Perfusate amino acids after four hours versus baseline in normothermically perfused human circulatory-death donor kidneys

Kidneys donated after circulatory death and judged unsuitable for transplantation were perfused at body temperature for four hours with a perfusate based on red blood cells. This comparison contrasts perfusate at the end of perfusion with the fluid sampled before the kidney was connected. Amino acids, glucose and lactate were quantified with a targeted LC-MS panel.

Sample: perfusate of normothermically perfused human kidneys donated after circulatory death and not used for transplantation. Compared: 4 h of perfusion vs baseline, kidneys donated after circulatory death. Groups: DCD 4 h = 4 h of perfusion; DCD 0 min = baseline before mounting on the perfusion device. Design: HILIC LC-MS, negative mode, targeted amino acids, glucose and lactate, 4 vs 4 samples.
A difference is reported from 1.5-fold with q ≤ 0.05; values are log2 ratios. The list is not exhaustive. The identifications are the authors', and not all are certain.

Of 18 compounds compared, 15 were higher and none lower in “DCD 4 h” than in “DCD 0 min”.

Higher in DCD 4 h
Methionine: +8.7, 4/4 agree; Serine: +5.5, 4/4 agree; Tyrosine: +5.2, 4/4 agree; Asparagine: +5.1, 4/4 agree; Alanine: +4.8, 4/4 agree; Threonine: +4.8, 4/4 agree; Tryptophan: +4.4, 4/4 agree; Valine: +2.9, 4/4 agree; Proline: +2.9, 4/4 agree; Phenylalanine: +2.7, 4/4 agree; Leucine or Isoleucine: +2.5, 4/4 agree; Arginine: +2.1, 4/4 agree; Glycine: +1.6, 4/4 agree; Glutamic acid: +1.4, 4/4 agree; Ornithine: +1.4, 4/4 agree.

By four hours almost every measured amino acid has accumulated in the perfusate, led by methionine, serine, tyrosine, asparagine, alanine and threonine. The extreme fold change for methionine stems from its very low level in the starting fluid. Red cells in the circuit may contribute to these changes alongside the kidney.